Title: CTR9, RNA polymerase-associated protein CTR9 in Saccharomyces cerevisiae

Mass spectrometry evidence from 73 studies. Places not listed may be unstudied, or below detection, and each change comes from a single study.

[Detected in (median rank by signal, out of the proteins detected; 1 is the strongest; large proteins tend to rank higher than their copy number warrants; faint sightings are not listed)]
• cultured cells; rank 1100 of 3300 (63 studies, middle half 820 to 1400)
• meiotic cells; rank 1400 of 2600 (1 study)

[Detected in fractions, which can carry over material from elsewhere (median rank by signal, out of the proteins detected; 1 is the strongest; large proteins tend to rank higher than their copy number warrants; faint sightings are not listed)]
• cultured cells, chromatin; rank 190 of 4300 (2 studies, 130 to 250)
• cultured cells, nucleus; rank 370 of 3400 (1 study)
• cultured cells, crude membranes; rank 590 of 3500 (1 study)
• cultured cells, 78,000 g pellet; rank 640 of 2800 (1 study)
• cultured cells, carbonate-washed membranes; rank 820 of 2900 (1 study)
• cultured cells, 24,000 g pellet; rank 920 of 3400 (1 study)
• cultured cells, insoluble fraction; rank 970 of 3300 (1 study)

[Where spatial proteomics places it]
• nucleus; yeast cells

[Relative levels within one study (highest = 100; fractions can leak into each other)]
• fractions of cultured cells: whole 100, crude membranes 62, ER membranes, Rtn1 immunoisolation 51, carbonate-washed membranes 48
• fractions of cultured cells: 30 kDa filter retentate 100, 50 kDa filter retentate 94, 100 kDa filter retentate 25
• fractions of cultured cells: 78,000 g pellet 100, 24,000 g pellet 74, cytosol 71, 12,000 g pellet 47, down to 6,000 g pellet 32

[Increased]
• Saccharomyces cerevisiae anchor-away strain cells; Hsf1 depletion with Msn2/Msn4 deletion vs control strain, at 37 °C for 30 min: 1.8-fold (n=3)

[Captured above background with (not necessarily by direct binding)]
• anti-GFP pull-downs from Saccharomyces cerevisiae cells expressing GFP or GFP-Sgt1; GFP-Sgt1 pull-down vs GFP alone, after heat shock at 42 °C for 30 min: 2.4-fold (n=4)
• cobalt-affinity pull-downs from UV-irradiated Saccharomyces cerevisiae W303 cells; His-Hsc82 pull-down vs untagged strain pull-down: 9.3-fold (n=3)
• anti-V5 pull-downs of V5-Pdr3 from W303 yeast cells vs anti-V5 pull-downs from W303 yeast cells (no V5 tag control); V5-Pdr3 pull-down vs untagged control, both under import stress: quantified only in import stress (n=2)

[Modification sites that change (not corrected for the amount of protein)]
• S1015 phosphorylation (P89105): Saccharomyces cerevisiae cells grown in SD medium; heat shock vs exponential growth, both untreated: 5-fold higher (n=3)
• S1015 phosphorylation (P89105): Saccharomyces cerevisiae BY4741 cells; starvation vs exponential growth: 1.7-fold lower (n=2)
• S1017 phosphorylation (P89105): W303 Saccharomyces cerevisiae cells synchronized in G1 with alpha factor and released; nocodazole mitotic arrest (90 min) vs early S-phase (30 min) after release from G1: 1.3-fold higher (n=3)
• S1046 phosphorylation (P89105): Saccharomyces cerevisiae wild-type cells grown in synthetic dextrose complete medium; nitrogen starvation vs exponential growth, wild type: 2.4-fold lower (n=6)
• S907 phosphorylation (P89105): Saccharomyces cerevisiae cells grown in SD medium; 8 days of starvation vs exponential growth, both untreated: quantified only in day 8 untreated (n=3)
• S974 phosphorylation (P89105): Saccharomyces cerevisiae cells grown in SD medium; 8 days of starvation vs exponential growth, both untreated: quantified only in day 8 untreated (n=3)
• S977 phosphorylation (P89105): Saccharomyces cerevisiae cells grown in SD medium; 8 days of starvation vs exponential growth, both untreated: quantified only in day 8 untreated (n=3)
• S977 phosphorylation (P89105): Saccharomyces cerevisiae BY4741 cells; starvation vs exponential growth: 3.9-fold higher (n=2)